**ZMO1528 (Acriflavin resistance protein) in Zymomonas mobilis**

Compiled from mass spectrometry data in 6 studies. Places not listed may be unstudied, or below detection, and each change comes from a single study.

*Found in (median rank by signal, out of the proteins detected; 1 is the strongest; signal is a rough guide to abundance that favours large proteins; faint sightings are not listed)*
- cultured cells; no. 750 of 1500 (6 studies, 480 to 1100)

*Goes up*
- cellobiose-adapted growth vs glucose growth — cell pellets of Zymomonas mobilis ZM4 expressing Caulobacter crescentus glycosyl hydrolase GH3 — 1.9× (n=3)
- minimal vs rich medium, anaerobic, growth phase — Zymomonas mobilis ZM4 cells grown in minimal medium with glucose vs Zymomonas mobilis ZM4 cells grown in rich medium with glucose — 1.8× (n=3)
- minimal vs rich medium, anaerobic, stationary phase — Zymomonas mobilis ZM4 cells grown in minimal medium with glucose vs Zymomonas mobilis ZM4 cells grown in rich medium with glucose — 2.7× (n=3)

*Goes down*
- lignocellulose-derived inhibitors vs none, late-xylose phase — xylose-utilizing Zymomonas mobilis 2032 cells fermenting synthetic hydrolysate — 1.5× (n=3)
- 25% hydrolysate vs minimal medium — Zymomonas mobilis ZM4 cultures grown anaerobically — 1.6× (n=3)
- 50% hydrolysate vs minimal medium — Zymomonas mobilis ZM4 cultures grown anaerobically — 3.8× (n=3)
- 100% hydrolysate vs minimal medium — Zymomonas mobilis ZM4 cultures grown anaerobically — 7× (n=3)